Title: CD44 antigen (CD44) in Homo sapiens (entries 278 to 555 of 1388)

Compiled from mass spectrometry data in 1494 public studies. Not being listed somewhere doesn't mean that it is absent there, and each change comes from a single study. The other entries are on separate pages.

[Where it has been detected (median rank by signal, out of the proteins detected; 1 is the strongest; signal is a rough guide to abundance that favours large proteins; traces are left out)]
T cells — rank 470 of 3900 (6 studies, 320 to 650)
activated CD4+ T cells — rank 440 of 3400 (1 study)
H1688 cells — rank 350 of 2200 (1 study)
dermis — rank 360 of 2300 (3 studies, 48 to 390)
BT-20 cells — rank 590 of 6000 (2 studies, 370 to 800)
SK-N-SH cells — rank 440 of 3300 (1 study)
KM12SM cells — rank 630 of 6700 (1 study)
RERF-LC-KJ cells — rank 440 of 3300 (1 study)
bile duct — rank 520 of 4600 (1 study)
SK-MEL-2 cells — rank 620 of 6600 (1 study)
epiretinal membrane — rank 260 of 1200 (1 study)
brain — rank 520 of 4500 (4 studies, 450 to 1100)
tonsil — rank 460 of 3600 (2 studies, 380 to 550)
bone marrow — rank 480 of 3800 (2 studies, 460 to 500)
A1847 cells — rank 520 of 4400 (1 study)
colon cancer cells — rank 610 of 6100 (1 study)
sonicate fluid — rank 340 of 1900 (2 studies, 310 to 370)
mature scar — rank 300 of 1400 (1 study)
451Lu cells — rank 490 of 4000 (1 study)
KM12L4a cells — rank 590 of 5600 (1 study)
SGBS preadipocytes — rank 400 of 2600 (1 study)
breast cell lines — rank 380 of 2300 (1 study)
JSQ-3 cells — rank 450 of 3300 (1 study)
TEX cells — rank 650 of 6800 (1 study)
articular chondrocytes — rank 500 of 4000 (2 studies, 160 to 840)
lymph node perfusate — rank 300 of 1500 (1 study)
CD8+ T cells — rank 390 of 2400 (4 studies, 190 to 880)
HUVEC — rank 630 of 6300 (6 studies, 300 to 2200)
NCI-H929 cells — rank 740 of 8500 (1 study)
CD3+ T cells — rank 450 of 3100 (1 study)
HK-2 cells (Homo sapiens with Severe acute respiratory syndrome coronavirus 2) — rank 530 of 4300 (1 study)
bronchoalveolar lavage fluid (Homo sapiens with Severe acute respiratory syndrome coronavirus 2) — rank 220 of 720 (1 study)
surgical drain fluid — rank 340 of 1700 (1 study)
A549 cells (Homo sapiens with Human adenovirus C serotype 5) — rank 610 of 5600 (1 study)
SK-MEL-239 cells — rank 560 of 4700 (1 study)
H1299 cells — rank 700 of 7300 (3 studies, 330 to 2200)
HGEK-16 gingival keratinocytes (Homo sapiens with Aggregatibacter aphrophilus) — rank 470 of 3300 (1 study)
carotid artery — rank 380 of 2200 (1 study)
monocytes (Homo sapiens with Zika virus) — rank 440 of 2800 (1 study)
HLE-B3 cells — rank 570 of 4600 (1 study)
proximal tubular epithelial cells — rank 670 of 6400 (1 study)
glioblastoma tumor — rank 470 of 3100 (1 study)
CD4+ T cells — rank 600 of 5200 (4 studies, 390 to 730)
SQ20B cells — rank 480 of 3200 (1 study)
peripheral blood AML blasts — rank 630 of 5500 (1 study)
PC-3 cells — rank 680 of 6400 (9 studies, middle half 430 to 850)
skin — rank 370 of 1900 (16 studies, middle half 280 to 500)
HGEK-16 gingival keratinocytes (Homo sapiens with Aggregatibacter aphrophilus with Aggregatibacter actinomycetemcomitans) — rank 490 of 3300 (1 study)
A431 cells — rank 670 of 6200 (4 studies, 150 to 1600)
HGEK-16 gingival keratinocytes — rank 480 of 3100 (1 study)
MKN cells — rank 410 of 2200 (1 study)
lung tumor — rank 590 of 4700 (5 studies, 470 to 1400)
rectal cancer — rank 550 of 4000 (1 study)
colon submucosa/wall — rank 480 of 3000 (1 study)
thyroid gland — rank 560 of 4100 (2 studies, 510 to 610)
palmar fascia — rank 110 of 160 (1 study)
HCT116 cells — rank 630 of 5100 (34 studies, middle half 460 to 920)
SiHa cells (Homo sapiens with Human papillomavirus type 16) — rank 550 of 3900 (1 study)
lung adenocarcinoma cells — rank 670 of 5600 (3 studies, 550 to 1300)
memory T cells — rank 660 of 5500 (1 study)
HMEC-1 cells — rank 520 of 3300 (1 study)
monocytes — rank 480 of 2900 (4 studies, 110 to 500)
MV4-11 cells — rank 720 of 6300 (6 studies, 47 to 880)
SUIT-2.028 cells — rank 380 of 1700 (1 study)
AML cells — rank 710 of 6000 (3 studies, 610 to 920)
conventional CD4+ T cells — rank 500 of 3000 (1 study)
SKOV3-IP1 cells — rank 740 of 6300 (1 study)
enteroids — rank 740 of 6300 (1 study)
HFFF-TERT fibroblasts (Homo sapiens with human cytomegalovirus) — rank 700 of 5800 (1 study)
peripheral blood leukemia cells — rank 700 of 5600 (3 studies, 600 to 740)
coronary artery endothelial cells — rank 580 of 3900 (4 studies, 240 to 990)
tumor — rank 740 of 6200 (1 study)
MOLM-13 cells — rank 810 of 7600 (2 studies, 650 to 980)
ovarian clear cell carcinoma cells — rank 730 of 6100 (1 study)
urinary bladder — rank 530 of 3100 (2 studies, 500 to 550)
naive B cells — rank 550 of 3300 (2 studies, 310 to 780)
drain fluid — rank 370 of 1500 (1 study)
LOUCY cells — rank 580 of 3600 (1 study)
aqueous humor — rank 270 of 780 (5 studies, 220 to 560)
Tig120 fibroblasts — rank 560 of 3500 (1 study)
HCC38 cells — rank 300 of 960 (1 study)
gingival crevicular fluid — rank 290 of 880 (1 study)
NCI-H838 cells — rank 540 of 3100 (1 study)
fibroblasts (Homo sapiens with human cytomegalovirus) — rank 790 of 6600 (1 study)
Mono-Mac-6 cells — rank 760 of 6000 (1 study)
C-28/I2 cells — rank 600 of 3800 (1 study)
olfactory bulb — rank 540 of 3000 (2 studies, 460 to 620)
H460 cells — rank 540 of 3000 (1 study)
N/TERT keratinocytes — rank 680 of 4700 (1 study)
AML blasts — rank 750 of 5800 (2 studies, 750 to 760)
blood outgrowth endothelial cells — rank 900 of 8300 (1 study)
THP-1 cells (Homo sapiens with Mycobacterium marinum) — rank 550 of 3100 (1 study)
carotid atherosclerotic plaque — rank 550 of 3000 (2 studies, 320 to 770)
U1 cells (Homo sapiens with Human immunodeficiency virus 1) — rank 800 of 6400 (1 study)
colorectal adenoma — rank 720 of 5200 (2 studies, 550 to 890)
keratinocytes — rank 640 of 4100 (6 studies, 220 to 1400)
cardiac microtissue — rank 580 of 3300 (1 study)
temporal artery — rank 650 of 4200 (1 study)
follicular fluid — rank 310 of 980 (1 study)
skeletal muscle myotubes — rank 590 of 3400 (2 studies, 240 to 940)
A549-ACE2 cells — rank 760 of 5700 (3 studies, 170 to 1400)
mitral valve — rank 440 of 1900 (2 studies, 250 to 630)
CA1 region of hippocampus — rank 740 of 5300 (1 study)
iris — rank 540 of 2800 (1 study)
epidermis — rank 440 of 1900 (5 studies, 230 to 600)
infrarenal aorta — rank 500 of 2300 (1 study)
MNT-1 cells — rank 790 of 5800 (2 studies, 660 to 910)
SCC13 cells — rank 680 of 4400 (1 study)
hCMEC/D3 cells — rank 770 of 5500 (2 studies, 490 to 1000)
B cells — rank 560 of 2900 (3 studies, 390 to 900)
myoblasts — rank 540 of 2700 (2 studies, 330 to 750)
skin organoid epidermis — rank 870 of 7100 (1 study)
cultured cancer cells — rank 950 of 8300 (1 study)
A549-ACE2 cells (Homo sapiens with Severe acute respiratory syndrome coronavirus 2) — rank 790 of 5700 (3 studies, 190 to 1300)
testicular peritubular cells — rank 530 of 2600 (2 studies, 430 to 630)
lung — rank 580 of 3100 (11 studies, middle half 500 to 650)
white blood cells — rank 480 of 2100 (2 studies, 270 to 690)
DU145 cells — rank 830 of 6200 (2 studies, 570 to 1100)
CD8+ T cell clones — rank 560 of 2800 (1 study)
skull bone marrow — rank 700 of 4300 (1 study)
blood plasma — rank 220 of 440 (34 studies, middle half 200 to 260)
substantia nigra — rank 740 of 4800 (3 studies, 120 to 1700)
coronary artery smooth muscle cells — rank 650 of 3700 (2 studies, 170 to 1100)
U2OS cells — rank 740 of 4800 (20 studies, middle half 660 to 1300)
MCF10A cells — rank 720 of 4500 (10 studies, middle half 500 to 890)
aortic smooth muscle cells — rank 780 of 5300 (1 study)
umbilical cord blood — rank 500 of 2200 (1 study)
red blood cells — rank 250 of 520 (4 studies, 71 to 500)
CD4+ CAR-T cells — rank 780 of 5100 (1 study)
LS174T cells — rank 750 of 4700 (2 studies, 710 to 790)
intermediate monocytes — rank 700 of 4100 (1 study)
HPDE cells — rank 550 of 2500 (1 study)
medulloblastoma tumor — rank 1000 of 8300 (1 study)
iPSC-derived macrophages — rank 740 of 4500 (4 studies, 220 to 2600)
vitreous humor — rank 280 of 640 (3 studies, 250 to 440)
metastatic pancreatic ductal adenocarcinoma tumor — rank 920 of 7000 (1 study)
inner limiting membrane — rank 290 of 670 (1 study)
naive T cells — rank 820 of 5400 (1 study)
patient-derived tumoroids — rank 900 of 6600 (1 study)
A549 cells (Homo sapiens with Simian adenovirus Y25 with Severe acute respiratory syndrome coronavirus 2) — rank 890 of 6400 (1 study)
femoral artery — rank 670 of 3600 (1 study)
gingival epithelial cells — rank 380 of 1100 (1 study)
brain microvascular endothelial cells — rank 790 of 4900 (5 studies, 410 to 1300)
jejunal enteroids — rank 930 of 6700 (1 study)
pancreatic neuroendocrine neoplasm — rank 950 of 7000 (1 study)
pancreatic tumor — rank 810 of 5100 (4 studies, 720 to 990)
AMO-1 cells — rank 830 of 5300 (1 study)
differentiated neural progenitor cells — rank 880 of 5900 (1 study)
arterial media — rank 300 of 670 (1 study)
fibroblastic foci — rank 520 of 2000 (2 studies, 310 to 720)
HFFF2 cells (Homo sapiens with Human betaherpesvirus 5) — rank 960 of 6800 (1 study)
transplanted colon organoids — rank 790 of 4700 (1 study)
CD34+ hematopoietic stem/progenitor cells — rank 970 of 7000 (1 study)
Burkitt lymphoma tumor — rank 810 of 4900 (1 study)
low-grade serous ovarian carcinoma cell lines — rank 860 of 5500 (1 study)
HaCaT cells (Homo sapiens with Human alphaherpesvirus 1) — rank 900 of 5800 (1 study)
GP2d cells — rank 930 of 6200 (1 study)
blood serum — rank 240 of 420 (14 studies, middle half 210 to 250)
meningioma — rank 550 of 2100 (1 study)
NCI-H1568 cells — rank 1000 of 7200 (1 study)
esophagus — rank 640 of 2800 (6 studies, 240 to 1500)
pancreatic duct-like organoids — rank 750 of 3900 (1 study)
osteosarcoma cells — rank 1000 of 7100 (1 study)
UM-UC-3 cells — rank 800 of 4100 (2 studies, 340 to 1300)
SET-2 cells — rank 950 of 5900 (1 study)
NCI-H23 cells — rank 910 of 5400 (2 studies, 540 to 1300)
AsPC-1 cells — rank 780 of 4000 (3 studies, 690 to 2200)
NCI-H2030 cells — rank 940 of 5600 (2 studies, 540 to 1300)
CFPAC-1 cells — rank 580 of 2200 (2 studies, 550 to 620)
peripheral blood leukocytes — rank 800 of 4100 (1 study)
HEK293A cells — rank 830 of 4400 (1 study)
hippocampus — rank 810 of 4100 (4 studies, 620 to 930)
OE33 cells — rank 940 of 5500 (1 study)
brown adipocytes — rank 700 of 3100 (1 study)
A549-hACE2 cells — rank 1000 of 6700 (1 study)
liver metastasis — rank 1100 of 7000 (1 study)
U937 cells — rank 940 of 5400 (6 studies, 230 to 1300)
colorectal tumor — rank 820 of 4000 (5 studies, 440 to 1400)
liver sinusoidal endothelial cells — rank 1100 of 6800 (1 study)
neutrophils — rank 700 of 2900 (5 studies, 190 to 1400)
A431/CCKBR cells — rank 780 of 3500 (1 study)
MUTZ-3 cells — rank 840 of 4200 (1 study)
frontal cortex — rank 800 of 3700 (5 studies, 440 to 2800)
A549-hACE2 cells (Homo sapiens with Severe acute respiratory syndrome coronavirus 2) — rank 1100 of 6700 (1 study)
cerebral cortex — rank 990 of 5600 (3 studies, 720 to 1800)
EBC-1 cells — rank 930 of 5000 (2 studies, 220 to 1600)
HL-60 cells — rank 970 of 5400 (3 studies, 430 to 1400)
myospheres — rank 660 of 2500 (1 study)
blood neutrophils — rank 780 of 3500 (10 studies, middle half 360 to 920)
cortex-derived Silk-Ovarioids — rank 320 of 580 (1 study)
gingiva — rank 510 of 1400 (1 study)
distal colon — rank 540 of 1600 (1 study)
THP-1 macrophages — rank 850 of 4000 (10 studies, middle half 710 to 1000)
midbrain organoids — rank 1100 of 6300 (1 study)
Patu-T cells — rank 710 of 2800 (1 study)
colon — rank 810 of 3500 (10 studies, middle half 430 to 910)
medulla-derived Silk-Ovarioids — rank 330 of 580 (1 study)
chronic lymphocytic leukemia cells — rank 840 of 3800 (3 studies, 730 to 1800)
nasal epithelium ALI culture (Homo sapiens with Severe acute respiratory syndrome coronavirus 2) — rank 900 of 4300 (1 study)
microglia — rank 1200 of 7200 (1 study)
iPSC-derived endothelial cells — rank 1100 of 6700 (1 study)
QH cells — rank 820 of 3500 (1 study)
BPH1 cells — rank 550 of 1600 (1 study)
nasal epithelium ALI culture — rank 910 of 4300 (1 study)
MM6 cells — rank 1100 of 5900 (1 study)
breast — rank 910 of 4200 (4 studies, 760 to 1300)
endothelial cells — rank 720 of 2700 (2 studies, 160 to 1300)
HCA2 fibroblasts — rank 630 of 2000 (1 study)
craniopharyngioma — rank 850 of 3600 (1 study)
PL45 cells — rank 710 of 2500 (1 study)
uterosacral ligament — rank 420 of 870 (1 study)
mural thrombus — rank 600 of 1700 (1 study)
proximal colon — rank 560 of 1600 (1 study)
CHP-212 cells — rank 630 of 1900 (1 study)
LP-1 cells — rank 1300 of 8100 (1 study)
MKN45 cells — rank 710 of 2400 (1 study)
luminal progenitor cells — rank 1100 of 5800 (1 study)
SIG-M5 cells — rank 1100 of 5800 (1 study)
Hs68 cells — rank 500 of 1200 (1 study)
breast tumor — rank 830 of 3200 (9 studies, middle half 600 to 1200)
cancer cell lines — rank 1200 of 6600 (1 study)
saliva — rank 420 of 810 (4 studies, 310 to 540)
placenta — rank 660 of 2000 (2 studies, 600 to 720)
dentate gyrus — rank 1000 of 4900 (1 study)
gastric tumor tissue immune cells — rank 600 of 1600 (1 study)
thrombus — rank 620 of 1800 (2 studies, 470 to 770)
sural nerve — rank 450 of 920 (1 study)
pancreatic ductal adenocarcinoma cells — rank 560 of 1400 (1 study)
SK-N-SH cells (Homo sapiens with Severe acute respiratory syndrome coronavirus 2) — rank 1000 of 4600 (1 study)
SW480 cells — rank 1200 of 6700 (8 studies, middle half 770 to 1300)
cartilage — rank 370 of 620 (1 study)
alveolar type 2 epithelial cells — rank 760 of 2600 (1 study)
occipital artery — rank 970 of 4200 (1 study)
NB1 cells — rank 1400 of 8300 (2 studies, 1200 to 1500)
temporal lobe — rank 930 of 3800 (1 study)
differentiated neurons — rank 860 of 3200 (1 study)
HBLAK cells — rank 750 of 2400 (1 study)
tear fluid — rank 750 of 2400 (5 studies, 310 to 1200)
MKL-1 cells (Homo sapiens with Merkel cell polyomavirus) — rank 960 of 3900 (1 study)
HaCaT cells — rank 770 of 2500 (9 studies, middle half 490 to 820)
ECRF24 cells — rank 890 of 3300 (1 study)
stratum corneum — rank 920 of 3500 (1 study)
nasal mucosa — rank 770 of 2400 (2 studies, 530 to 1000)
EOL-1 cells — rank 1200 of 5900 (1 study)
intrahepatic cholangiocarcinoma cell lines — rank 810 of 2700 (1 study)
RMG-1 cells — rank 800 of 2500 (1 study)
KM12 cells — rank 1200 of 5500 (2 studies, 1000 to 1300)
HCCLM3 cells — rank 1200 of 5800 (1 study)
amygdala — rank 660 of 1700 (1 study)
olfactory mucosa — rank 920 of 3300 (1 study)
umbilical vein endothelial cells — rank 1200 of 5200 (5 studies, 480 to 1700)
motor cortex — rank 900 of 3000 (1 study)
epidermis of skin equivalent — rank 990 of 3700 (1 study)
epithelium overlying fibroblastic foci — rank 820 of 2500 (1 study)
dermal lymphatic endothelial cells — rank 1100 of 4600 (1 study)
leukemic stem/progenitor cells — rank 1500 of 7800 (1 study)
NUGC-4 cells — rank 800 of 2300 (1 study)
placental villi — rank 940 of 3200 (1 study)
CCRF-CEM cells — rank 1000 of 3600 (1 study)
WM-266-4 cells — rank 820 of 2500 (1 study)
endothelial colony forming cells — rank 1500 of 8300 (1 study)
visceral adipose tissue — rank 790 of 2300 (3 studies, 680 to 880)
Huh7 cells — rank 1500 of 7700 (6 studies, 180 to 5700)
endometrial organoids — rank 540 of 1100 (1 study)
NCI-H292 cells — rank 760 of 2000 (1 study)
ascending colon — rank 810 of 2300 (1 study)
seminal vesicle — rank 730 of 1800 (1 study)
SaOS-2 cells — rank 1400 of 7000 (1 study)
lymphoma cell lines — rank 1700 of 9100 (1 study)
metastatic tumor — rank 790 of 2100 (1 study)
subcutaneous adipose tissue — rank 970 of 3100 (4 studies, 540 to 1900)
semen — rank 470 of 720 (1 study)
MOLT-4 cells — rank 1400 of 6100 (1 study)
HPAC cells — rank 860 of 2400 (1 study)
OPM-2 cells — rank 1600 of 8100 (1 study)
terminal ileum — rank 690 of 1500 (1 study)
paraganglioma — rank 1000 of 3500 (1 study)
tear fluid and conjunctival cells — rank 590 of 1100 (1 study)